# LOC107943169 (Uncharacterized protein LOC107943169), Gossypium hirsutum

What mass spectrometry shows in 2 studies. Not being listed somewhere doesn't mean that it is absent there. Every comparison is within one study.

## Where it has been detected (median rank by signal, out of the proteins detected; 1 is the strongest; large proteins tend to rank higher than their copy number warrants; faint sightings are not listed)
* mature pollen [rank 260 of 4400 (1 study)]
* pollen [rank 280 of 810 (1 study)]
* anther [rank 710 of 3100 (1 study)]
* leaf [rank 950 of 3000 (1 study)]
* pollen, binucleate microspore stage [rank 1400 of 4500 (1 study)]
* pollen, uninucleate microspore stage [rank 2100 of 4400 (1 study)]
* pollen, tetrad stage [rank 2200 of 4400 (1 study)]